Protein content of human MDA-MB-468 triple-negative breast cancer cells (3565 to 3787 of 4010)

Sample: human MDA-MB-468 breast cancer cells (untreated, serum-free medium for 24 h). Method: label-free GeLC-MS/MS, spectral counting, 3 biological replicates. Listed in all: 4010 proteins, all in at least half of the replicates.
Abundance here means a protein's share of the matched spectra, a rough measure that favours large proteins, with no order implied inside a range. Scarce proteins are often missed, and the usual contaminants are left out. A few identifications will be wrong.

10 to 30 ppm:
ABT1 (Activator of basal transcription 1) [Q9ULW3]; ADA (Adenosine deaminase) [P00813]; ADD3 (Gamma-adducin) [Q9UEY8]; ADISSP (Adipose-secreted signaling protein) [Q9GZN8]; AGA (N(4)-(beta-N-acetylglucosaminyl)-L-asparaginase) [P20933]; ANKLE2 (Ankyrin repeat and LEM domain-containing protein 2) [Q86XL3]; ANKMY2 (Ankyrin repeat and MYND domain-containing protein 2) [Q8IV38]; ARAF (Serine/threonine-protein kinase A-Raf) [P10398]; ARHGEF37 (Rho guanine nucleotide exchange factor 37) [A1IGU5]; ARID4B (AT-rich interactive domain-containing protein 4B) [Q4LE39]; ARL6IP6 (ADP-ribosylation factor-like protein 6-interacting protein 6) [Q8N6S5]; ARRB1 (Beta-arrestin-1) [P49407]; ASCC1 (Activating signal cointegrator 1 complex subunit 1) [Q8N9N2]; ASF1A (Histone chaperone ASF1A) [Q9Y294]; ATP2C1 (Calcium-transporting ATPase type 2C member 1) [P98194]; ATP5F1EP2/ATP5F1E (ATP synthase subunit epsilon-like protein, mitochondrial) [Q5VTU8]; ATXN3 (Ataxin-3) [P54252]; AURKB (Aurora kinase B) [Q96GD4]; BAG5 (BAG family molecular chaperone regulator 5) [Q9UL15]; BDH1 (D-beta-hydroxybutyrate dehydrogenase, mitochondrial) [Q02338]; BLOC1S2 (Biogenesis of lysosome-related organelles complex 1 subunit 2) [Q6QNY1]; BPTF (Nucleosome-remodeling factor subunit BPTF) [Q12830]; C11orf52 (Uncharacterized protein C11orf52) [Q96A22].
C12orf57 (Protein C10) [Q99622]; C1orf122 (Uncharacterized protein C1orf122) [Q6ZSJ8]; C6orf47 (Uncharacterized protein C6orf47) [O95873]; CBLC (E3 ubiquitin-protein ligase CBL-C) [Q9ULV8]; CCDC137 (Coiled-coil domain-containing protein 137) [Q6PK04]; CCDC90B (Coiled-coil domain-containing protein 90B, mitochondrial) [Q9GZT6]; CCNK (Cyclin-K) [O75909]; CD46 (Membrane cofactor protein) [P15529]; CD63 (CD63 antigen) [P08962]; CDC42BPB (Serine/threonine-protein kinase MRCK beta) [Q9Y5S2]; CDCA5 (Sororin) [Q96FF9]; CDH3 (Cadherin-3) [P22223]; CDYL/CDY2A (Chromodomain Y-like protein) [Q9Y232]; CHD1L (Chromodomain-helicase-DNA-binding protein 1-like) [Q86WJ1]; CHMP1B (Charged multivesicular body protein 1b) [Q7LBR1]; CHUK (Inhibitor of nuclear factor kappa-B kinase subunit alpha) [O15111]; CMTM6 (CKLF-like MARVEL transmembrane domain-containing protein 6) [Q9NX76]; CNOT10 (CCR4-NOT transcription complex subunit 10) [Q9H9A5]; COA3 (Cytochrome c oxidase assembly factor 3 homolog, mitochondrial) [Q9Y2R0]; COMMD1 (COMM domain-containing protein 1) [Q8N668]; COMMD5 (COMM domain-containing protein 5) [Q9GZQ3]; CRELD2 (Protein disulfide isomerase CRELD2) [Q6UXH1]; CRTAP (Cartilage-associated protein) [O75718].
CWC27 (Spliceosome-associated protein CWC27 homolog) [Q6UX04]; DCAF1 (DDB1- and CUL4-associated factor 1) [Q9Y4B6]; DCAF13 (DDB1- and CUL4-associated factor 13) [Q9NV06]; DIAPH2 (Protein diaphanous homolog 2) [O60879]; DNAAF10 (Dynein axonemal assembly factor 10) [Q96MX6]; DNMT3A/DNMT3B (DNA (cytosine-5)-methyltransferase 3A) [Q9Y6K1]; DOCK6 (Dedicator of cytokinesis protein 6) [Q96HP0]; ECI2 (Enoyl-CoA delta isomerase 2) [O75521]; EMC6 (ER membrane protein complex subunit 6) [Q9BV81]; ENO2 (Gamma-enolase) [P09104]; EPHA2/EPHA8 (Ephrin type-A receptor 2) [P29317]; ERCC6L (DNA excision repair protein ERCC-6-like) [Q2NKX8]; FADD (FAS-associated death domain protein) [Q13158]; FAM3A (Protein FAM3A) [P98173]; FBXO7 (F-box only protein 7) [Q9Y3I1]; FDX1 (Adrenodoxin, mitochondrial) [P10109]; FDX2 (Ferredoxin-2, mitochondrial) [Q6P4F2]; FLVCR1 (Choline/ethanolamine transporter FLVCR1) [Q9Y5Y0]; FOCAD (Focadhesin) [Q5VW36]; FOXRED2 (FAD-dependent oxidoreductase domain-containing protein 2) [Q8IWF2]; GNAO1 (Guanine nucleotide-binding protein G(o) subunit alpha) [P09471]; GNPDA2 (Glucosamine-6-phosphate deaminase 2) [Q8TDQ7]; GOLM1 (Golgi membrane protein 1) [Q8NBJ4].
GPATCH4 (G patch domain-containing protein 4) [Q5T3I0]; GPRIN1 (G protein-regulated inducer of neurite outgrowth 1) [Q7Z2K8]; GRTP1 (Growth hormone-regulated TBC protein 1) [Q5TC63]; GSTZ1 (Maleylacetoacetate isomerase) [O43708]; GTF3C3 (General transcription factor 3C polypeptide 3) [Q9Y5Q9]; HDHD3 (Haloacid dehalogenase-like hydrolase domain-containing protein 3) [Q9BSH5]; HELLS (Lymphoid-specific helicase) [Q9NRZ9]; HEXIM1 (Protein HEXIM1) [O94992]; HSD17B2 (17-beta-hydroxysteroid dehydrogenase type 2) [P37059]; IFITM3/IFITM1/IFITM2 (Interferon-induced transmembrane protein 3) [Q01628]; IGF2BP2 (Insulin-like growth factor 2 mRNA-binding protein 2) [Q9Y6M1]; IKBKB (Inhibitor of nuclear factor kappa-B kinase subunit beta) [O14920]; INTS4 (Integrator complex subunit 4) [Q96HW7]; KAT7/KAT8 (Histone acetyltransferase KAT7) [O95251]; KIF21A (Kinesin-like protein KIF21A) [Q7Z4S6]; KIN (DNA/RNA-binding protein KIN17) [O60870]; KLC3 (Kinesin light chain 3) [Q6P597]; LATS1 (Serine/threonine-protein kinase LATS1) [O95835]; LMF2 (Lipase maturation factor 2) [Q9BU23]; LPCAT1 (Lysophosphatidylcholine acyltransferase 1) [Q8NF37]; LYPD3 (Ly6/PLAUR domain-containing protein 3) [O95274]; MADD (MAP kinase-activating death domain protein) [Q8WXG6]; MALT1 (Mucosa-associated lymphoid tissue lymphoma translocation protein 1) [Q9UDY8].
MAP3K7 (Mitogen-activated protein kinase kinase kinase 7) [O43318]; MBD3 (Methyl-CpG-binding domain protein 3) [O95983]; MCM3AP (Germinal-center associated nuclear protein) [O60318]; MED24 (Mediator of RNA polymerase II transcription subunit 24) [O75448]; MED29 (Mediator of RNA polymerase II transcription subunit 29) [Q9NX70]; MEPCE (7SK snRNA methylphosphate capping enzyme) [Q7L2J0]; MGST2 (Microsomal glutathione S-transferase 2) [Q99735]; MICU2 (Calcium uptake protein 2, mitochondrial) [Q8IYU8]; MIEN1 (Migration and invasion enhancer 1) [Q9BRT3]; MINK1 (Misshapen-like kinase 1) [Q8N4C8]; MLH1 (DNA mismatch repair protein Mlh1) [P40692]; MORF4L1 (Mortality factor 4-like protein 1) [Q9UBU8]; MRPL27 (Large ribosomal subunit protein bL27m) [Q9P0M9]; MRPS14 (Small ribosomal subunit protein uS14m) [O60783]; MRPS18A (Large ribosomal subunit protein mL66) [Q9NVS2]; MTA3 (Metastasis-associated protein MTA3) [Q9BTC8]; MTHFS (5-formyltetrahydrofolate cyclo-ligase) [P49914]; MTMR2 (Phosphatidylinositol-3,5-bisphosphate 3-phosphatase MTMR2) [Q13614]; MYADM (Myeloid-associated differentiation marker) [Q96S97]; MYL1/MYL3 (Myosin light chain 1/3, skeletal muscle isoform) [P05976]; MYLK (Myosin light chain kinase, smooth muscle) [Q15746]; MYO5C (Unconventional myosin-Vc) [Q9NQX4]; NAA16 (N-alpha-acetyltransferase 16, NatA auxiliary subunit) [Q6N069].
NAA30 (N-alpha-acetyltransferase 30) [Q147X3]; NAA40 (N-alpha-acetyltransferase 40) [Q86UY6]; NBEAL2 (Neurobeachin-like protein 2) [Q6ZNJ1]; NDUFA3 (NADH dehydrogenase [ubiquinone] 1 alpha subcomplex subunit 3) [O95167]; NDUFAB1 (Acyl carrier protein, mitochondrial) [O14561]; NDUFB7 (NADH dehydrogenase [ubiquinone] 1 beta subcomplex subunit 7) [P17568]; NEBL (Nebulette) [O76041]; NFIC (Nuclear factor 1 C-type) [P08651]; NMD3 (60S ribosomal export protein NMD3) [Q96D46]; NOL12 (Nucleolar protein 12) [Q9UGY1]; NOM1 (Nucleolar MIF4G domain-containing protein 1) [Q5C9Z4]; NOP10 (H/ACA ribonucleoprotein complex subunit 3) [Q9NPE3]; NPTN (Neuroplastin) [Q9Y639]; NSD2 (Histone-lysine N-methyltransferase NSD2) [O96028]; NUDT15 (Nucleotide triphosphate diphosphatase NUDT15) [Q9NV35]; NUMB (Protein numb homolog) [P49757]; NUP35 (Nucleoporin NUP35) [Q8NFH5]; ORC3 (Origin recognition complex subunit 3) [Q9UBD5]; ORMDL1 (ORM1-like protein 1) [Q9P0S3]; PAAF1 (Proteasomal ATPase-associated factor 1) [Q9BRP4]; PALS2 (Protein PALS2) [Q9NZW5]; PARP4 (Protein mono-ADP-ribosyltransferase PARP4) [Q9UKK3]; PCF11 (Pre-mRNA cleavage complex 2 protein Pcf11) [O94913].
PDE6D (Retinal rod rhodopsin-sensitive cGMP 3',5'-cyclic phosphodiesterase subunit delta) [O43924]; PEX6 (Peroxisomal ATPase PEX6) [Q13608]; PFKM (ATP-dependent 6-phosphofructokinase, muscle type) [P08237]; PHKG2 (Phosphorylase b kinase gamma catalytic chain, liver/testis isoform) [P15735]; PIGK (GPI-anchor transamidase) [Q92643]; PIK3C2A (Phosphatidylinositol 4-phosphate 3-kinase C2 domain-containing subunit alpha) [O00443]; PIK3C3 (Phosphatidylinositol 3-kinase catalytic subunit type 3) [Q8NEB9]; PLXNA1/PLXNA4 (Plexin-A1) [Q9UIW2]; POGLUT1 (Protein O-glucosyltransferase 1) [Q8NBL1]; POLR2M (DNA-directed RNA polymerase II subunit GRINL1A, isoforms 4/5) [Q6EEV4]; POLRMT (DNA-directed RNA polymerase, mitochondrial) [O00411]; PPP1R2B/PPP1R2 (Protein phosphatase inhibitor 2 family member B) [Q6NXS1]; PRKCD/PRKCQ (Protein kinase C delta type) [Q05655]; PROM2 (Prominin-2) [Q8N271]; PRRC2B (Protein PRRC2B) [Q5JSZ5]; PRUNE1 (Exopolyphosphatase PRUNE1) [Q86TP1]; PSMB10 (Proteasome subunit beta type-10) [P40306]; QSOX2 (Sulfhydryl oxidase 2) [Q6ZRP7]; QTRT2 (Queuine tRNA-ribosyltransferase accessory subunit 2) [Q9H974]; RAB22A (Ras-related protein Rab-22A) [Q9UL26]; RAB35/RAB30/RAB37 (Ras-related protein Rab-35) [Q15286]; RAB4B (Ras-related protein Rab-4B) [P61018]; RABL2B/RABL2A (Rab-like protein 2B) [Q9UNT1].
RAMAC (RNA guanine-N7 methyltransferase activating subunit) [Q9BTL3]; RBFOX2 (RNA binding protein fox-1 homolog 2) [O43251]; RBM6 (RNA-binding protein 6) [P78332]; RNASEH2B (Ribonuclease H2 subunit B) [Q5TBB1]; RPS6KB2 (Ribosomal protein S6 kinase beta-2) [Q9UBS0]; RRP15 (RRP15-like protein) [Q9Y3B9]; RSPRY1 (RING finger and SPRY domain-containing protein 1) [Q96DX4]; SAMD9 (Sterile alpha motif domain-containing protein 9) [Q5K651]; SAP30 (Histone deacetylase complex subunit SAP30) [O75446]; SCRN2 (Secernin-2) [Q96FV2]; SEL1L (Protein sel-1 homolog 1) [Q9UBV2]; SFRP1 (Secreted frizzled-related protein 1) [Q8N474]; SHANK2 (SH3 and multiple ankyrin repeat domains protein 2) [Q9UPX8]; SIGIRR (Single Ig IL-1-related receptor) [Q6IA17]; SIRT3 (NAD-dependent protein deacetylase sirtuin-3, mitochondrial) [Q9NTG7]; SLC1A6 (Excitatory amino acid transporter 4) [P48664]; SLC35E1 (Solute carrier family 35 member E1) [Q96K37]; SLC5A3 (Sodium/myo-inositol cotransporter) [P53794]; SLFN11 (Schlafen family member 11) [Q7Z7L1]; SLPI (Antileukoproteinase) [P03973]; SMG5 (Nonsense-mediated mRNA decay factor SMG5) [Q9UPR3]; SORBS1 (Sorbin and SH3 domain-containing protein 1) [Q9BX66]; SPAG1 (Sperm-associated antigen 1) [Q07617].
SRC/HCK (Proto-oncogene tyrosine-protein kinase Src) [P12931]; STAT2 (Signal transducer and activator of transcription 2) [P52630]; STAT6 (Signal transducer and activator of transcription 6) [P42226]; STEAP3 (Metalloreductase STEAP3) [Q658P3]; STRN3 (Striatin-3) [Q13033]; SUPT4H1 (Transcription elongation factor SPT4) [P63272]; TAP2 (Antigen peptide transporter 2) [Q03519]; TATDN1 (Deoxyribonuclease TATDN1) [Q6P1N9]; TAX1BP3 (Tax1-binding protein 3) [O14907]; TBCC (Tubulin-specific chaperone C) [Q15814]; TCEAL4/TCEAL2 (Transcription elongation factor A protein-like 4) [Q96EI5]; TELO2 (Telomere length regulation protein TEL2 homolog) [Q9Y4R8]; THOC7 (THO complex subunit 7) [Q6I9Y2]; TMEM126A (Transmembrane protein 126A) [Q9H061]; TMEM132A (Transmembrane protein 132A) [Q24JP5]; TMEM30A/TMEM30B (Cell cycle control protein 50A) [Q9NV96]; TMOD1 (Tropomodulin-1) [P28289]; TMX4 (Thioredoxin-related transmembrane protein 4) [Q9H1E5]; TRAPPC5 (Trafficking protein particle complex subunit 5) [Q8IUR0]; TRIM56 (E3 ubiquitin-protein ligase TRIM56) [Q9BRZ2]; TRIOBP (TRIO and F-actin-binding protein) [Q9H2D6]; TSEN15 (tRNA-splicing endonuclease subunit Sen15) [Q8WW01]; TSPAN13 (Tetraspanin-13) [O95857].
UBE3C (Ubiquitin-protein ligase E3C) [Q15386]; UBXN6 (UBX domain-containing protein 6) [Q9BZV1]; URB2 (Unhealthy ribosome biogenesis protein 2 homolog) [Q14146]; URGCP (Up-regulator of cell proliferation) [Q8TCY9]; UTP25 (U3 small nucleolar RNA-associated protein 25 homolog) [Q68CQ4]; VKORC1L1 (Vitamin K epoxide reductase complex subunit 1-like protein 1) [Q8N0U8]; VPS13A (Intermembrane lipid transfer protein VPS13A) [Q96RL7]; VTCN1 (V-set domain-containing T-cell activation inhibitor 1) [Q7Z7D3]; WIZ (Protein Wiz) [O95785]; WLS (Protein wntless homolog) [Q5T9L3]; WNK2 (Serine/threonine-protein kinase WNK2) [Q9Y3S1]; YBX2 (Y-box-binding protein 2) [Q9Y2T7]; YIPF4 (Protein YIPF4) [Q9BSR8]; YTHDC2 (3'-5' RNA helicase YTHDC2) [Q9H6S0]; ZDHHC13/ZDHHC17 (Palmitoyltransferase ZDHHC13) [Q8IUH4]; ZNF428 (Zinc finger protein 428) [Q96B54].